# Glutamate dehydrogenase (gudB) in Staphylococcus aureus [A0A0H2XHC2]

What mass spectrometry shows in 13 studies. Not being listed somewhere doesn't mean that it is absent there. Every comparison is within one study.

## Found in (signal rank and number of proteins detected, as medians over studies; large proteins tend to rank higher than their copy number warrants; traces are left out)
cultured cells; rank 140 of 1300 (10 studies, middle half 110 to 240)

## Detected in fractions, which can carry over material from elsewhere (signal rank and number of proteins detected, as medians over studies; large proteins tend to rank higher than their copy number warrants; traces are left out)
cultured cells, insoluble fraction; rank 100 of 600 (1 study)
cultured cells, cytoplasm; rank 130 of 730 (1 study)

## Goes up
secreted proteins (TCA-precipitated culture supernatant) of Staphylococcus aureus USA300 LAC grown in TSB for 15 h | xdrA mutant vs wild type, stationary phase (15 h) | 2x (n=3)
cells of Staphylococcus aureus USA300 LAC grown in TSB | 6 h vs 3 h of growth | 3.7x (n=4)
cells of Staphylococcus aureus USA300 LAC grown in TSB | 16 h vs 3 h of growth | 5.6x (n=4)
secreted proteins from Staphylococcus aureus USA300 LAC cultures grown in TSB | 16 h vs 3 h of growth | 6.6x (n=4)

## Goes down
Staphylococcus aureus USA300 LAC wild-type cells grown in TSB | 500 µM 2,2-dipyridyl (6 h) vs untreated | 3.2x (n=3)
Staphylococcus aureus USA300 Lac (JE2) cells | 6 µM L15 (5 h) vs DMSO | 1.9x (n=4)
Staphylococcus aureus JE2 (MRSA) cultures grown on agar | growth in milk vs growth on BHI | 3.5x (n=5)
Staphylococcus aureus JE2 (MRSA) cultures grown on agar | growth in milk vs growth on bovine serum | 2.1x (n=5)